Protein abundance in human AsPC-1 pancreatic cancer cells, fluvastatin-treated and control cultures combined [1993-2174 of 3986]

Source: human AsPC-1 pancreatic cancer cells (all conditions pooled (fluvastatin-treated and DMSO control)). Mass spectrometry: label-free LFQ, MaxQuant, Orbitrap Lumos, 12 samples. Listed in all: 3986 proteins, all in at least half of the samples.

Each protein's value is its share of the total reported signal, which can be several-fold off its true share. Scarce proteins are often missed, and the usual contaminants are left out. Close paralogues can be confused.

| gene name | accession | protein name | amount (ppm) | seen in |
| --- | --- | --- | --- | --- |
| PCYT1A/PCYT1B | P49585 | Choline-phosphate cytidylyltransferase A | 32 | 12/12 |
| CDK2 | P24941 | Cyclin-dependent kinase 2 | 32 | 12/12 |
| NOL3 | O60936 | Nucleolar protein 3 | 32 | 12/12 |
| ARF5 | P84085 | ADP-ribosylation factor 5 | 32 | 12/12 |
| CLPP | Q16740 | ATP-dependent Clp protease proteolytic subunit, mitochondrial | 32 | 12/12 |
| CTSC | P53634 | Dipeptidyl peptidase 1 | 31 | 12/12 |
| TRNT1 | Q96Q11 | CCA tRNA nucleotidyltransferase 1, mitochondrial | 31 | 12/12 |
| PAF1 | Q8N7H5 | RNA polymerase II-associated factor 1 homolog | 31 | 12/12 |
| UBE2V2 | Q15819 | Ubiquitin-conjugating enzyme E2 variant 2 | 31 | 12/12 |
| GAR1 | Q9NY12 | H/ACA ribonucleoprotein complex subunit 1 | 31 | 12/12 |
| NELFA | Q9H3P2 | Negative elongation factor A | 31 | 12/12 |
| EEF1A2 | Q05639 | Elongation factor 1-alpha 2 | 31 | 12/12 |
| TMED4 | Q7Z7H5 | Transmembrane emp24 domain-containing protein 4 | 31 | 12/12 |
| PELP1 | Q8IZL8 | Proline-, glutamic acid- and leucine-rich protein 1 | 31 | 12/12 |
| MED12 | Q93074 | Mediator of RNA polymerase II transcription subunit 12 | 31 | 12/12 |
| MRPS6 | P82932 | Small ribosomal subunit protein bS6m | 31 | 12/12 |
| DOCK1 | Q14185 | Dedicator of cytokinesis protein 1 | 31 | 12/12 |
| USP47 | Q96K76 | Ubiquitin carboxyl-terminal hydrolase 47 | 31 | 12/12 |
| DDX50 | Q9BQ39 | ATP-dependent RNA helicase DDX50 | 31 | 12/12 |
| KBTBD11 | O94819 | Kelch repeat and BTB domain-containing protein 11 | 31 | 12/12 |
| RIC8A | Q9NPQ8 | Chaperone Ric-8A | 31 | 12/12 |
| MET | P08581 | Hepatocyte growth factor receptor | 31 | 12/12 |
| QRICH1 | Q2TAL8 | Transcriptional regulator QRICH1 | 31 | 12/12 |
| SAFB | Q15424 | Scaffold attachment factor B1 | 31 | 12/12 |
| LIN7C | Q9NUP9 | Protein lin-7 homolog C | 31 | 12/12 |
| PCBP3 | P57721 | Poly(rC)-binding protein 3 | 31 | 11/12 |
| RPP30 | P78346 | Ribonuclease P protein subunit p30 | 31 | 12/12 |
| PPIL4 | Q8WUA2 | Peptidyl-prolyl cis-trans isomerase-like 4 | 31 | 12/12 |
| MRPS18B | Q9Y676 | Small ribosomal subunit protein mS40 | 31 | 12/12 |
| MARK2 | Q7KZI7 | Serine/threonine-protein kinase MARK2 | 31 | 12/12 |
| GNAI1 | P63096 | Guanine nucleotide-binding protein G(i) subunit alpha-1 | 31 | 12/12 |
| SRSF11 | Q05519 | Serine/arginine-rich splicing factor 11 | 31 | 12/12 |
| YBX3 | P16989 | Y-box-binding protein 3 | 31 | 12/12 |
| APP | P05067 | Amyloid-beta precursor protein | 31 | 12/12 |
| CERS2 | Q96G23 | Ceramide synthase 2 | 30 | 12/12 |
| MACF1 | Q9UPN3 | Microtubule-actin cross-linking factor 1, isoforms 1/2/3/4/5 | 30 | 12/12 |
| SRC | P12931 | Proto-oncogene tyrosine-protein kinase Src | 30 | 12/12 |
| TMED9 | Q9BVK6 | Transmembrane emp24 domain-containing protein 9 | 30 | 12/12 |
| AP1M1 | Q9BXS5 | AP-1 complex subunit mu-1 | 30 | 12/12 |
| SARG | Q9BW04 | Specifically androgen-regulated gene protein | 30 | 12/12 |
| LRATD2 | Q96KN1 | Protein LRATD2 | 30 | 12/12 |
| ABCD3 | P28288 | ATP-binding cassette sub-family D member 3 | 30 | 12/12 |
| SRSF5 | Q13243 | Serine/arginine-rich splicing factor 5 | 30 | 12/12 |
| NAPG | Q99747 | Gamma-soluble NSF attachment protein | 30 | 12/12 |
| IMPDH1 | P20839 | Inosine-5'-monophosphate dehydrogenase 1 | 30 | 12/12 |
| TBL3 | Q12788 | Transducin beta-like protein 3 | 30 | 12/12 |
| PPAT | Q06203 | Amidophosphoribosyltransferase | 30 | 12/12 |
| BIN1 | O00499 | Myc box-dependent-interacting protein 1 | 30 | 12/12 |
| EBNA1BP2 | Q99848 | Probable rRNA-processing protein EBP2 | 30 | 12/12 |
| HSP90AB4P | Q58FF6 | Putative heat shock protein HSP 90-beta 4 | 30 | 7/12 |
| YKT6 | O15498 | Synaptobrevin homolog YKT6 | 30 | 12/12 |
| FKBP9 | O95302 | Peptidyl-prolyl cis-trans isomerase FKBP9 | 30 | 10/12 |
| MOB1A/MOB1B | Q9H8S9 | MOB kinase activator 1A | 30 | 12/12 |
| LSM3 | P62310 | U6 snRNA-associated Sm-like protein LSm3 | 30 | 12/12 |
| ATP6V0C | P27449 | V-type proton ATPase 16 kDa proteolipid subunit c | 30 | 12/12 |
| RTCA | O00442 | RNA 3'-terminal phosphate cyclase | 30 | 12/12 |
| KLC2 | Q9H0B6 | Kinesin light chain 2 | 30 | 12/12 |
| COPS7B | Q9H9Q2 | COP9 signalosome complex subunit 7b | 29 | 12/12 |
| QTRT2 | Q9H974 | Queuine tRNA-ribosyltransferase accessory subunit 2 | 29 | 12/12 |
| PRPS2 | P11908 | Ribose-phosphate pyrophosphokinase 2 | 29 | 12/12 |
| MTHFD1L | Q6UB35 | Monofunctional C1-tetrahydrofolate synthase, mitochondrial | 29 | 12/12 |
| TERF2IP | Q9NYB0 | Telomeric repeat-binding factor 2-interacting protein 1 | 29 | 12/12 |
| DCAF1 | Q9Y4B6 | DDB1- and CUL4-associated factor 1 | 29 | 12/12 |
| KIF11 | P52732 | Kinesin-like protein KIF11 | 29 | 12/12 |
| MRPS26 | Q9BYN8 | Small ribosomal subunit protein mS26 | 29 | 12/12 |
| SAP18 | O00422 | Histone deacetylase complex subunit SAP18 | 29 | 12/12 |
| SUPT6H | Q7KZ85 | Transcription elongation factor SPT6 | 29 | 12/12 |
| SRP19 | P09132 | Signal recognition particle 19 kDa protein | 29 | 12/12 |
| WDR77 | Q9BQA1 | Methylosome protein WDR77 | 29 | 12/12 |
| OSGEP | Q9NPF4 | tRNA N6-adenosine threonylcarbamoyltransferase | 29 | 12/12 |
| RALGPS2 | Q86X27 | Ras-specific guanine nucleotide-releasing factor RalGPS2 | 29 | 12/12 |
| AP3S1 | Q92572 | AP-3 complex subunit sigma-1 | 29 | 12/12 |
| PPP4R2 | Q9NY27 | Serine/threonine-protein phosphatase 4 regulatory subunit 2 | 29 | 12/12 |
| FAM50A | Q14320 | Protein FAM50A | 29 | 12/12 |
| MAP3K20 | Q9NYL2 | Mitogen-activated protein kinase kinase kinase 20 | 29 | 12/12 |
| NTPCR | Q9BSD7 | Cancer-related nucleoside-triphosphatase | 29 | 12/12 |
| HMGA2 | P52926 | High mobility group protein HMGI-C | 29 | 12/12 |
| SIN3A | Q96ST3 | Paired amphipathic helix protein Sin3a | 29 | 12/12 |
| SEC24A | O95486 | Protein transport protein Sec24A | 29 | 12/12 |
| TK1 | P04183 | Thymidine kinase, cytosolic | 29 | 12/12 |
| BTAF1 | O14981 | TATA-binding protein-associated factor 172 | 29 | 12/12 |
| GMPR2 | Q9P2T1 | GMP reductase 2 | 29 | 12/12 |
| EEF2K | O00418 | Eukaryotic elongation factor 2 kinase | 29 | 12/12 |
| ELOVL1 | Q9BW60 | Very long chain fatty acid elongase 1 | 29 | 12/12 |
| POLE3 | Q9NRF9 | DNA polymerase epsilon subunit 3 | 29 | 12/12 |
| RANBP3 | Q9H6Z4 | Ran-binding protein 3 | 29 | 12/12 |
| GOLPH3 | Q9H4A6 | Golgi phosphoprotein 3 | 29 | 12/12 |
| RAB5B | P61020 | Ras-related protein Rab-5B | 29 | 12/12 |
| NR3C1 | P04150 | Glucocorticoid receptor | 29 | 12/12 |
| GPHN | Q9NQX3 | Gephyrin | 29 | 12/12 |
| UBR5 | O95071 | E3 ubiquitin-protein ligase UBR5 | 29 | 12/12 |
| DDX54 | Q8TDD1 | ATP-dependent RNA helicase DDX54 | 29 | 12/12 |
| STT3A | P46977 | Dolichyl-diphosphooligosaccharide--protein glycosyltransferase subunit STT3A | 29 | 12/12 |
| PSPH | P78330 | Phosphoserine phosphatase | 29 | 12/12 |
| ZMYND8 | Q9ULU4 | MYND-type zinc finger-containing chromatin reader ZMYND8 | 28 | 12/12 |
| VAMP8 | Q9BV40 | Vesicle-associated membrane protein 8 | 28 | 12/12 |
| RBBP9 | O75884 | Serine hydrolase RBBP9 | 28 | 12/12 |
| MPP1 | Q00013 | 55 kDa erythrocyte membrane protein | 28 | 12/12 |
| LAMTOR3 | Q9UHA4 | Ragulator complex protein LAMTOR3 | 28 | 12/12 |
| MGME1 | Q9BQP7 | Mitochondrial genome maintenance exonuclease 1 | 28 | 12/12 |
| ATP5MG | O75964 | ATP synthase F(0) complex subunit g, mitochondrial | 28 | 12/12 |
| NDUFAF2 | Q8N183 | NADH dehydrogenase [ubiquinone] 1 alpha subcomplex assembly factor 2 | 28 | 12/12 |
| HACD3 | Q9P035 | Very-long-chain (3R)-3-hydroxyacyl-CoA dehydratase 3 | 28 | 12/12 |
| NELFE | P18615 | Negative elongation factor E | 28 | 12/12 |
| CHD1L | Q86WJ1 | Chromodomain-helicase-DNA-binding protein 1-like | 28 | 12/12 |
| MYO1D | O94832 | Unconventional myosin-Id | 28 | 12/12 |
| MAVS | Q7Z434 | Mitochondrial antiviral-signaling protein | 28 | 12/12 |
| COL6A1 | P12109 | Collagen alpha-1(VI) chain | 28 | 12/12 |
| TOR1AIP1 | Q5JTV8 | Torsin-1A-interacting protein 1 | 28 | 12/12 |
| MRPL21 | Q7Z2W9 | Large ribosomal subunit protein bL21m | 28 | 12/12 |
| CPT2 | P23786 | Carnitine O-palmitoyltransferase 2, mitochondrial | 28 | 12/12 |
| ADIRF | Q15847 | Adipogenesis regulatory factor | 28 | 12/12 |
| PPP2R1B | P30154 | Serine/threonine-protein phosphatase 2A 65 kDa regulatory subunit A beta isoform | 28 | 12/12 |
| IREB2 | P48200 | Iron-responsive element-binding protein 2 | 28 | 12/12 |
| KPNA3 | O00505 | Importin subunit alpha-4 | 28 | 12/12 |
| PRPF3 | O43395 | U4/U6 small nuclear ribonucleoprotein Prp3 | 28 | 12/12 |
| GAK | O14976 | Cyclin-G-associated kinase | 28 | 12/12 |
| BSG | P35613 | Basigin | 28 | 12/12 |
| ELMO3 | Q96BJ8 | Engulfment and cell motility protein 3 | 28 | 12/12 |
| NUDT5 | Q9UKK9 | ADP-sugar pyrophosphatase | 28 | 12/12 |
| AKAP13 | Q12802 | A-kinase anchor protein 13 | 28 | 12/12 |
| PIP4K2A | P48426 | Phosphatidylinositol 5-phosphate 4-kinase type-2 alpha | 28 | 12/12 |
| HDGFL2 | Q7Z4V5 | Hepatoma-derived growth factor-related protein 2 | 28 | 12/12 |
| EBP | Q15125 | 3-beta-hydroxysteroid-Delta(8),Delta(7)-isomerase | 28 | 12/12 |
| PTGR2 | Q8N8N7 | Prostaglandin reductase 2 | 28 | 12/12 |
| COX6B1 | P14854 | Cytochrome c oxidase subunit 6B1 | 28 | 12/12 |
| TUBGCP2 | Q9BSJ2 | Gamma-tubulin complex component 2 | 27 | 12/12 |
| ISCU | Q9H1K1 | Iron-sulfur cluster assembly enzyme ISCU | 27 | 12/12 |
| FDXR | P22570 | NADPH:adrenodoxin oxidoreductase, mitochondrial | 27 | 12/12 |
| KIFBP | Q96EK5 | KIF-binding protein | 27 | 12/12 |
| UTP15 | Q8TED0 | U3 small nucleolar RNA-associated protein 15 homolog | 27 | 12/12 |
| MOB4 | Q9Y3A3 | MOB-like protein phocein | 27 | 12/12 |
| GTF3C5 | Q9Y5Q8 | General transcription factor 3C polypeptide 5 | 27 | 12/12 |
| AKAP1 | Q92667 | A-kinase anchor protein 1, mitochondrial | 27 | 12/12 |
| GPRC5A | Q8NFJ5 | Retinoic acid-induced protein 3 | 27 | 12/12 |
| QSOX2 | Q6ZRP7 | Sulfhydryl oxidase 2 | 27 | 12/12 |
| TARS2 | Q9BW92 | Threonine--tRNA ligase, mitochondrial | 27 | 12/12 |
| DHX30 | Q7L2E3 | ATP-dependent RNA helicase DHX30 | 27 | 12/12 |
| TATDN1 | Q6P1N9 | Deoxyribonuclease TATDN1 | 27 | 12/12 |
| SYMPK | Q92797 | Symplekin | 27 | 12/12 |
| CIRBP | Q14011 | Cold-inducible RNA-binding protein | 27 | 12/12 |
| ATG4B | Q9Y4P1 | Cysteine protease ATG4B | 27 | 12/12 |
| FABP3 | P05413 | Fatty acid-binding protein, heart | 27 | 12/12 |
| DNAJC13 | O75165 | DnaJ homolog subfamily C member 13 | 27 | 12/12 |
| LYAR | Q9NX58 | Cell growth-regulating nucleolar protein | 27 | 12/12 |
| PHF5A | Q7RTV0 | PHD finger-like domain-containing protein 5A | 27 | 12/12 |
| REXO2 | Q9Y3B8 | Oligoribonuclease, mitochondrial | 27 | 12/12 |
| RBM27 | Q9P2N5 | RNA-binding protein 27 | 27 | 12/12 |
| MVB12A | Q96EY5 | Multivesicular body subunit 12A | 27 | 12/12 |
| NUP54 | Q7Z3B4 | Nucleoporin p54 | 27 | 12/12 |
| SIPA1L3 | O60292 | Signal-induced proliferation-associated 1-like protein 3 | 27 | 11/12 |
| MRPL39 | Q9NYK5 | Large ribosomal subunit protein mL39 | 27 | 12/12 |
| LSM1 | O15116 | U6 snRNA-associated Sm-like protein LSm1 | 26 | 12/12 |
| ABRAXAS2 | Q15018 | BRISC complex subunit Abraxas 2 | 26 | 12/12 |
| PML | P29590 | Protein PML | 26 | 12/12 |
| EPS15 | P42566 | Epidermal growth factor receptor substrate 15 | 26 | 12/12 |
| RCOR1 | Q9UKL0 | REST corepressor 1 | 26 | 12/12 |
| TM9SF4 | Q92544 | Transmembrane 9 superfamily member 4 | 26 | 12/12 |
| GNA11 | P29992 | Guanine nucleotide-binding protein subunit alpha-11 | 26 | 12/12 |
| AVL9 | Q8NBF6 | Late secretory pathway protein AVL9 homolog | 26 | 12/12 |
| KYAT3 | Q6YP21 | Kynurenine--oxoglutarate transaminase 3 | 26 | 12/12 |
| NOC2L | Q9Y3T9 | Nucleolar complex protein 2 homolog | 26 | 12/12 |
| IQGAP3 | Q86VI3 | Ras GTPase-activating-like protein IQGAP3 | 26 | 12/12 |
| MTOR | P42345 | Serine/threonine-protein kinase mTOR | 26 | 12/12 |
| MRPL50 | Q8N5N7 | Large ribosomal subunit protein mL50 | 26 | 12/12 |
| BAIAP2 | Q9UQB8 | BAR/IMD domain-containing adapter protein 2 | 26 | 12/12 |
| DCTN3 | O75935 | Dynactin subunit 3 | 26 | 12/12 |
| MGST2 | Q99735 | Microsomal glutathione S-transferase 2 | 26 | 12/12 |
| UBE4B | O95155 | Ubiquitin conjugation factor E4 B | 26 | 12/12 |
| HDHD3 | Q9BSH5 | Haloacid dehalogenase-like hydrolase domain-containing protein 3 | 26 | 12/12 |
| NELFCD | Q8IXH7 | Negative elongation factor C/D | 26 | 12/12 |
| LSM5 | Q9Y4Y9 | U6 snRNA-associated Sm-like protein LSm5 | 26 | 12/12 |
| PFKFB2 | O60825 | 6-phosphofructo-2-kinase/fructose-2,6-bisphosphatase 2 | 26 | 12/12 |
| DDX41 | Q9UJV9 | Probable ATP-dependent RNA helicase DDX41 | 26 | 12/12 |
| RNASET2 | O00584 | Ribonuclease T2 | 26 | 12/12 |
| PRKACB | P22694 | cAMP-dependent protein kinase catalytic subunit beta | 26 | 12/12 |
| GNA13 | Q14344 | Guanine nucleotide-binding protein subunit alpha-13 | 26 | 12/12 |
| NKRF | O15226 | NF-kappa-B-repressing factor | 26 | 12/12 |
| ITCH | Q96J02 | E3 ubiquitin-protein ligase Itchy homolog | 26 | 12/12 |
| PAXX | Q9BUH6 | Protein PAXX | 26 | 12/12 |
| ZCCHC8 | Q6NZY4 | Zinc finger CCHC domain-containing protein 8 | 26 | 12/12 |
| SH3BGRL | O75368 | Adapter SH3BGRL | 26 | 12/12 |